ascc-1 (K Homology domain-containing protein), Caenorhabditis elegans

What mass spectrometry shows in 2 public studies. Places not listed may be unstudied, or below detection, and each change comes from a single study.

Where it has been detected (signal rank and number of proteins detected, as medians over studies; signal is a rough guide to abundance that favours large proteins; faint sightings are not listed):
whole animal  #3900 of 6000 (1 study)

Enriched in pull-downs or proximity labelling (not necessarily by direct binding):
antiserum co-immunoprecipitations from lysate of mixed-stage Caenorhabditis elegans worms; Sip1 pull-down vs pre-immune serum control, at 20 °C: 2.8-fold (n=3)
antiserum co-immunoprecipitations from lysate of mixed-stage Caenorhabditis elegans worms; Hsp16.2 pull-down vs pre-immune serum control, at 20 °C: 2.2-fold (n=3)